Title: Sphingosine-1-phosphate lyase (spl-1), Caenorhabditis elegans [Q9Y194]

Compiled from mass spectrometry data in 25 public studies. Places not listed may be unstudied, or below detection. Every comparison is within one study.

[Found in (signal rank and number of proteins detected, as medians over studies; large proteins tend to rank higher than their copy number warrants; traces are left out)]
  intestine | #300 of 2100 (1 study)
  whole animal | #850 of 5000 (3 studies, 680 to 1100)
  L4 larva | #750 of 3800 (2 studies, 640 to 870)
  larva | #780 of 3300 (1 study)
  whole body | #1000 of 5200 (6 studies, 460 to 1900)
  young adult | #1000 of 5200 (2 studies, 380 to 1700)
  gravid adult | #950 of 3400 (1 study)
  whole organism | #1100 of 4100 (6 studies, 730 to 2800)
  dauer larva | #1400 of 3100 (1 study)
  adult worm | #1200 of 2100 (1 study)
  gonad | #1500 of 2500 (1 study)

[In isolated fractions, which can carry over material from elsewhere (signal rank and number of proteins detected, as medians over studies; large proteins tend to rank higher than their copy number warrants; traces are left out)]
  L4 larva, mitochondria | #640 of 5900 (1 study)
  whole animal, insoluble fraction | #660 of 3900 (1 study)
  whole animal, polysomes | #640 of 2900 (1 study)

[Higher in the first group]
  adult day 5 vs adult day 1, in single whole adult Caenorhabditis elegans worms: 1.5× (n=11)
  L3 larvae (exiting dauer) vs dauer larvae, in whole daf-2(e1370) mutant Caenorhabditis elegans larvae: 4.2× (n=3)

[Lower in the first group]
  adult day 10 vs adult day 5, in single whole adult Caenorhabditis elegans worms: 2.1× (n=10)
  day 6 vs day 0, wild type, in insoluble protein aggregates from Caenorhabditis elegans: 2.2× (n=3)
  added Sip1 vs no added chaperone, in soluble fraction of lysate from non-synchronized hsp-17 deletion Caenorhabditis elegans heated at 37 °C: 1.8× (n=4)
  day 5 vs day 1 of adulthood, wild type, in whole adult C. elegans worms: 2.3× (n=4)
  day 15 vs day 1 of adulthood, wild type, in whole adult C. elegans worms: 3.4× (n=4)
  200 µg/mL silica nanoparticles vs water mock control, in whole 4-day-old adult Caenorhabditis elegans EG1285 unc-47p::GFP GABAergic reporter worms: 1.8× (n=6)

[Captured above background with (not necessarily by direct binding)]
  TurboID::PRG-1 pull-down vs TurboID::PIE-1 3'UTR control, in TurboID proximity-labelling pull-downs from adult Caenorhabditis elegans: 2.6× (n=3)

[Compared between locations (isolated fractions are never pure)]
  gonad vs intestine, single-worm tissue, in Caenorhabditis elegans: 21× lower (n=6)
  gonad vs intestine, tissue pooled from five worms, in Caenorhabditis elegans: 23× lower (n=4)
  gonad vs intestine, in Caenorhabditis elegans: 60× lower (n=3)